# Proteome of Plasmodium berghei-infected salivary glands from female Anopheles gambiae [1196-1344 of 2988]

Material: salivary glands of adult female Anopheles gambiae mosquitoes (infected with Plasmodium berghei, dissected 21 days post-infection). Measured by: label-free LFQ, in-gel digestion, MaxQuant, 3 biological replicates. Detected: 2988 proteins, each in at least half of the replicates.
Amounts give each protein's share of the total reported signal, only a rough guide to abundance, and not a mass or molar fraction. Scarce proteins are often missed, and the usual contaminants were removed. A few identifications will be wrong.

| rank | gene | name | matched species | abundance (ppm) | found in |
| --- | --- | --- | --- | --- | --- |
| 1196 | AGAP000985 | ARP2 actin-related protein 2 homolog | Anopheles gambiae | 36 | 3/3 |
| 1197 | AGAP000969 | tropomodulin | Anopheles gambiae | 36 | 3/3 |
| 1198 | AGAP003462 | protein arginine N-methyltransferase 1 | Anopheles gambiae | 36 | 3/3 |
| 1199 | AGAP010917 | carboxylesterase | Anopheles gambiae | 36 | 3/3 |
| 1200 | PBANKA_0938500 | succinate--CoA ligase | Plasmodium berghei | 36 | 2/3 |
| 1201 | AGAP001986 | nuclear protein localization protein 4 homolog | Anopheles gambiae | 36 | 3/3 |
| 1202 | AGAP009341 | protein phosphatase 2 (formerly 2A), regulatory subunit B | Anopheles gambiae | 36 | 3/3 |
| 1203 | AGAP028628 | unspecified product | Anopheles gambiae | 36 | 3/3 |
| 1204 | AGAP009919 | transmembrane 9 superfamily member 2/4 | Anopheles gambiae | 36 | 3/3 |
| 1205 | AGAP000064 | plexin A | Anopheles gambiae | 36 | 3/3 |
| 1206 | AGAP012121 | RIO kinase 1 | Anopheles gambiae | 36 | 2/3 |
| 1207 | AGAP003970 | Component of oligomeric golgi complex 3 | Anopheles gambiae | 35 | 3/3 |
| 1208 | AGAP003644 | 28S ribosomal protein S11, mitochondrial | Anopheles gambiae | 35 | 3/3 |
| 1209 | AGAP007550 | carbonic anhydrase | Anopheles gambiae | 35 | 3/3 |
| 1210 | AGAP011446 | far upstream element-binding protein | Anopheles gambiae | 35 | 3/3 |
| 1211 | AGAP005117 | polyadenylate-binding protein 2 | Anopheles gambiae | 35 | 3/3 |
| 1212 | AGAP006258 | prophenoloxidase 2 | Anopheles gambiae | 35 | 3/3 |
| 1213 | AGAP005273 | LRRCT domain-containing protein | Anopheles gambiae | 35 | 3/3 |
| 1214 | AGAP008747 | RanBD1 domain-containing protein | Anopheles gambiae | 35 | 3/3 |
| 1215 | PBANKA_0915000 | apical membrane antigen 1 | Plasmodium berghei | 35 | 3/3 |
| 1216 | AGAP003134 | FK506-binding protein 2 | Anopheles gambiae | 35 | 3/3 |
| 1217 | AGAP002627 | S-formylglutathione hydrolase | Anopheles gambiae | 35 | 3/3 |
| 1218 | PBANKA_1429200 | kelch domain-containing protein, putative | Plasmodium berghei | 35 | 3/3 |
| 1219 | twf | Twinfilin | Anopheles gambiae | 35 | 3/3 |
| 1220 | AGAP010769 | glucosamine-phosphate N-acetyltransferase | Anopheles gambiae | 35 | 3/3 |
| 1221 | AGAP009237 | Apoptotic chromatin condensation inducer in the nucleus | Anopheles gambiae | 35 | 3/3 |
| 1222 | PBANKA_1324300 | inner membrane complex sub-compartment protein 3 | Plasmodium berghei | 35 | 3/3 |
| 1223 | PBANKA_1120400 | inner membrane complex protein 1j, putative | Plasmodium berghei | 35 | 3/3 |
| 1224 | AGAP008228 | dual specificity phosphatase | Anopheles gambiae | 35 | 3/3 |
| 1225 | AGAP003493 | sugar transporter ERD6-like 6 | Anopheles gambiae | 35 | 3/3 |
| 1226 | AGAP013161 | fatty-acid amide hydrolase 2 | Anopheles gambiae | 35 | 3/3 |
| 1227 | AGAP012801 | unspecified product | Anopheles gambiae | 35 | 3/3 |
| 1228 | AGAP011964 | unspecified product | Anopheles gambiae | 35 | 3/3 |
| 1229 | AGAP029487 | Phosphodiesterase | Anopheles gambiae | 35 | 3/3 |
| 1230 | AGAP007532 | vinculin | Anopheles gambiae | 35 | 3/3 |
| 1231 | AGAP013398 | DDRGK domain-containing protein 1 | Anopheles gambiae | 35 | 3/3 |
| 1232 | AGAP001794 | unspecified product | Anopheles gambiae | 35 | 3/3 |
| 1233 | PBANKA_1425200 | sporozoite surface protein 3 | Plasmodium berghei | 34 | 3/3 |
| 1234 | AGAP001724 | sphingosine-1-phosphate lyase | Anopheles gambiae | 34 | 3/3 |
| 1235 | AGAP008440 | urate oxidase | Anopheles gambiae | 34 | 3/3 |
| 1236 | AGAP001683 | calcium/calmodulin-dependent serine protein kinase | Anopheles gambiae | 34 | 3/3 |
| 1237 | AGAP008897 | unspecified product | Anopheles gambiae | 34 | 3/3 |
| 1238 | PBANKA_0909000 | carbonic anhydrase, putative | Plasmodium berghei | 34 | 3/3 |
| 1239 | AGAP003580 | unspecified product | Anopheles gambiae | 34 | 3/3 |
| 1240 | AGAP029372 | unspecified product | Anopheles gambiae | 34 | 3/3 |
| 1241 | AGAP008090 | nuclear pore complex protein Nup205 | Anopheles gambiae | 34 | 3/3 |
| 1242 | AGAP000097 | solute carrier family 25 | Anopheles gambiae | 34 | 3/3 |
| 1243 | AGAP010893 | oxysterol-binding protein 1 | Anopheles gambiae | 34 | 3/3 |
| 1244 | AGAP002408 | unspecified product | Anopheles gambiae | 34 | 3/3 |
| 1245 | AGAP010496 | splicing factor, arginine/serine-rich 1/9 | Anopheles gambiae | 34 | 3/3 |
| 1246 | AGAP000625 | vacuolar protein sorting 4 | Anopheles gambiae | 34 | 3/3 |
| 1247 | AGAP004451 | UDPglucose--hexose-1-phosphate uridylyltransferase | Anopheles gambiae | 34 | 3/3 |
| 1248 | AGAP011358 | unspecified product | Anopheles gambiae | 34 | 3/3 |
| 1249 | AGAP003662 | Prenylated Rab acceptor protein 1 | Anopheles gambiae | 34 | 3/3 |
| 1250 | AGAP011271 | cation-transporting ATPase 13A3/4/5 | Anopheles gambiae | 34 | 3/3 |
| 1251 | AGAP005263 | protein transport protein SEC24 | Anopheles gambiae | 34 | 3/3 |
| 1252 | AGAP000671 | Ras-related protein Rab-10 | Anopheles gambiae | 34 | 3/3 |
| 1253 | AGAP001440 | 26S proteasome 26S non-ATPase subunit N6 | Anopheles gambiae | 34 | 3/3 |
| 1254 | AGAP000983 | unspecified product | Anopheles gambiae | 34 | 3/3 |
| 1255 | AGAP000322 | Adaptin ear-binding coat-associated protein 1 | Anopheles gambiae | 33 | 3/3 |
| 1256 | AGAP000025 | unspecified product | Anopheles gambiae | 33 | 3/3 |
| 1257 | AGAP011105 | guanylate kinase | Anopheles gambiae | 33 | 3/3 |
| 1258 | AGAP012256 | Polypeptide N-acetylgalactosaminyltransferase | Anopheles gambiae | 33 | 3/3 |
| 1259 | AGAP004854 | histone demethylase JARID1 | Anopheles gambiae | 33 | 2/3 |
| 1260 | AGAP009119 | suppressor of tumorigenicity protein 13 | Anopheles gambiae | 33 | 3/3 |
| 1261 | AGAP004846 | Class B Scavenger Receptor (CD36 domain). | Anopheles gambiae | 33 | 3/3 |
| 1262 | AGAP008896 | dynamin 1-like protein | Anopheles gambiae | 33 | 3/3 |
| 1263 | AGAP008099 | Ubiquitin-fold modifier-conjugating enzyme 1 | Anopheles gambiae | 33 | 3/3 |
| 1264 | AGAP002892 | heterogeneous nuclear ribonucleoprotein F/H | Anopheles gambiae | 33 | 3/3 |
| 1265 | AGAP000291 | Translocase of inner mitochondrial membrane 44 homolog (yeast) | Anopheles gambiae | 33 | 3/3 |
| 1266 | AGAP028093 | unspecified product | Anopheles gambiae | 33 | 3/3 |
| 1267 | ARG | Arginase | Plasmodium berghei | 33 | 3/3 |
| 1268 | AGAP005536 | Phosphodiesterase | Anopheles gambiae | 33 | 3/3 |
| 1269 | AGAP006613 | Eukaryotic translation initiation factor 3 subunit J | Anopheles gambiae | 33 | 3/3 |
| 1270 | AGAP012108 | Ras-related protein Ral-A | Anopheles gambiae | 33 | 3/3 |
| 1271 | PBANKA_0414600 | 40S ribosomal protein S15A, putative | Plasmodium berghei | 33 | 3/3 |
| 1272 | AGAP002351 | nuclear pore complex protein Nup98-Nup96 | Anopheles gambiae | 32 | 3/3 |
| 1273 | AGAP009612 | glyoxylate/hydroxypyruvate reductase | Anopheles gambiae | 32 | 3/3 |
| 1274 | AGAP003114 | protein phosphatase 1, catalytic subunit | Anopheles gambiae | 32 | 3/3 |
| 1275 | PBANKA_1106700 | 60S ribosomal protein L4, putative | Plasmodium berghei | 32 | 3/3 |
| 1276 | AGAP000649 | epimerase | Anopheles gambiae | 32 | 3/3 |
| 1277 | AGAP003517 | phenylalanyl-tRNA synthetase beta chain | Anopheles gambiae | 32 | 3/3 |
| 1278 | AGAP005540 | Ubiquitin carboxyl-terminal hydrolase | Anopheles gambiae | 32 | 3/3 |
| 1279 | AGAP001749 | Stromal cell-derived factor 2 | Anopheles gambiae | 32 | 2/3 |
| 1280 | PLSCR | Phospholipid scramblase | Plasmodium berghei | 32 | 3/3 |
| 1281 | AGAP004805 | unspecified product | Anopheles gambiae | 32 | 3/3 |
| 1282 | AGAP012632 | golgi phosphoprotein 3 | Anopheles gambiae | 32 | 3/3 |
| 1283 | AGAP003507 | vacuolar protein sorting 24 | Anopheles gambiae | 32 | 3/3 |
| 1284 | AGAP008718 | solute carrier family 9 (sodium/hydrogen exchanger), member 6/7 | Anopheles gambiae | 32 | 3/3 |
| 1285 | AGAP012401 | unspecified product | Anopheles gambiae | 32 | 3/3 |
| 1286 | AGAP009265 | Ectonucleoside triphosphate diphosphohydrolase 5/6 | Anopheles gambiae | 32 | 3/3 |
| 1287 | PBANKA_1329300 | 40S ribosomal protein S3, putative | Plasmodium berghei | 32 | 3/3 |
| 1288 | PBANKA_0703900 | receptor for activated c kinase, putative | Plasmodium berghei | 32 | 3/3 |
| 1289 | AGAP000679 | Aminoacylase | Anopheles gambiae | 32 | 3/3 |
| 1290 | AGAP003648 | DNA-directed RNA polymerase II subunit RPB2 | Anopheles gambiae | 32 | 3/3 |
| 1291 | AGAP001140 | unspecified product | Anopheles gambiae | 32 | 3/3 |
| 1292 | AGAP029760 | Clustered mitochondria protein homolog | Anopheles gambiae | 32 | 3/3 |
| 1293 | AGAP009907 | leukotriene-A4 hydrolase | Anopheles gambiae | 32 | 3/3 |
| 1294 | AGAP004737 | Rhomboid-4, isoform B | Anopheles gambiae | 32 | 3/3 |
| 1295 | AGAP007028 | glucosyl/glucuronosyl transferases | Anopheles gambiae | 32 | 3/3 |
| 1296 | AGAP001285 | vacuolar protein sorting 4 | Anopheles gambiae | 32 | 3/3 |
| 1297 | AGAP000434 | dolichyl-diphosphooligosaccharide--protein glycosyltransferase | Anopheles gambiae | 32 | 3/3 |
| 1298 | AGAP003003 | tyrosyl-tRNA synthetase | Anopheles gambiae | 32 | 3/3 |
| 1299 | PBANKA_1019400 | 60S ribosomal protein L7-3, putative | Plasmodium berghei | 32 | 3/3 |
| 1300 | AGAP007475 | dehydrogenase/reductase SDR family member 4 | Anopheles gambiae | 31 | 3/3 |
| 1301 | AGAP008086 | mitochondrial processing peptidase | Anopheles gambiae | 31 | 3/3 |
| 1302 | AGAP005818 | nurim homolog | Anopheles gambiae | 31 | 3/3 |
| 1303 | AGAP002330 | 60S ribosome subunit biogenesis protein NIP7 homolog | Anopheles gambiae | 31 | 3/3 |
| 1304 | AGAP004455 | 3-glucan binding protein | Anopheles gambiae | 31 | 3/3 |
| 1305 | AGAP011810 | Retinol dehydrogenase 12 (all-trans/9-cis/11-cis) | Anopheles gambiae | 31 | 3/3 |
| 1306 | AGAP029565 | unspecified product | Anopheles gambiae | 31 | 3/3 |
| 1307 | AGAP008225 | trehalose 6-phosphate phosphatase | Anopheles gambiae | 31 | 3/3 |
| 1308 | AGAP002336 | unspecified product | Anopheles gambiae | 31 | 3/3 |
| 1309 | AGAP005129 | S-methyl-5'-thioadenosine phosphorylase | Anopheles gambiae | 31 | 3/3 |
| 1310 | AGAP008821 | N-myc downstream regulated | Anopheles gambiae | 31 | 3/3 |
| 1311 | AGAP007868 | 2-hydroxyglutarate dehydrogenase | Anopheles gambiae | 31 | 3/3 |
| 1312 | AGAP003903 | Required for meiotic nuclear division 1 homolog (S. cerevisiae) | Anopheles gambiae | 31 | 3/3 |
| 1313 | AGAP009289 | abhydrolase domain-containing protein 11 | Anopheles gambiae | 31 | 3/3 |
| 1314 | AGAP012418 | unspecified product | Anopheles gambiae | 31 | 3/3 |
| 1315 | AGAP001341 | bleomycin hydrolase | Anopheles gambiae | 31 | 3/3 |
| 1316 | AGAP005752 | glucosyl/glucuronosyl transferases | Anopheles gambiae | 31 | 3/3 |
| 1317 | AGAP008016 | acyl-CoA oxidase | Anopheles gambiae | 31 | 3/3 |
| 1318 | Cbp20 | Nuclear cap-binding protein subunit 2 | Anopheles gambiae | 31 | 3/3 |
| 1319 | AGAP011788 | CLIP-domain serine protease | Anopheles gambiae | 31 | 3/3 |
| 1320 | AGAP011723 | mannose-1-phosphate guanylyltransferase | Anopheles gambiae | 31 | 3/3 |
| 1321 | AGAP004136 | FERM domain-containing protein | Anopheles gambiae | 31 | 3/3 |
| 1322 | AGAP003192 | alpha-soluble NSF attachment protein | Anopheles gambiae | 31 | 3/3 |
| 1323 | AGAP009187 | Indanol dehydrogenase | Anopheles gambiae | 31 | 3/3 |
| 1324 | AGAP003302 | unspecified product | Anopheles gambiae | 31 | 3/3 |
| 1325 | AGAP001232 | alpha-1,3/alpha-1, 6-mannosyltransferase | Anopheles gambiae | 31 | 3/3 |
| 1326 | AGAP029534 | unspecified product | Anopheles gambiae | 31 | 3/3 |
| 1327 | AGAP007683 | vacuolar protein sorting 35 | Anopheles gambiae | 31 | 3/3 |
| 1328 | PBANKA_1310800 | 40S ribosomal protein S5, putative | Plasmodium berghei | 31 | 3/3 |
| 1329 | AGAP003118 | SWI/SNF related, matrix associated, actin dependent regulator of chromatin | Anopheles gambiae | 31 | 3/3 |
| 1330 | AGAP004435 | unspecified product | Anopheles gambiae | 31 | 3/3 |
| 1331 | AGAP007131 | AP-2 complex subunit mu-1 | Anopheles gambiae | 31 | 3/3 |
| 1332 | AGAP010624 | Developmentally regulated GTP-binding protein | Anopheles gambiae | 31 | 3/3 |
| 1333 | AGAP005523 | small nuclear ribonucleoprotein B and B | Anopheles gambiae | 30 | 3/3 |
| 1334 | PBANKA_1407600 | 60S ribosomal protein L24, putative | Plasmodium berghei | 30 | 3/3 |
| 1335 | AGAP005352 | tyrosine-protein phosphatase non-receptor type 1 | Anopheles gambiae | 30 | 2/3 |
| 1336 | AGAP006615 | FK506-binding protein 8 | Anopheles gambiae | 30 | 3/3 |
| 1337 | AGAP008864 | unspecified product | Anopheles gambiae | 30 | 3/3 |
| 1338 | AGAP005433 | unspecified product | Anopheles gambiae | 30 | 2/3 |
| 1339 | AGAP000500 | NADPH cytochrome P450 reductase | Anopheles gambiae | 30 | 3/3 |
| 1340 | AGAP011438 | casein kinase II subunit beta | Anopheles gambiae | 30 | 3/3 |
| 1341 | AGAP004407 | lectin, mannose-binding 2 | Anopheles gambiae | 30 | 3/3 |
| 1342 | AGAP002389 | ubiquitin-like 4A | Anopheles gambiae | 30 | 3/3 |
| 1343 | PBANKA_1137800 | glideosome-associated connector | Plasmodium berghei | 30 | 3/3 |
| 1344 | AGAP006652 | ubiquitin carboxyl-terminal hydrolase 10 | Anopheles gambiae | 30 | 3/3 |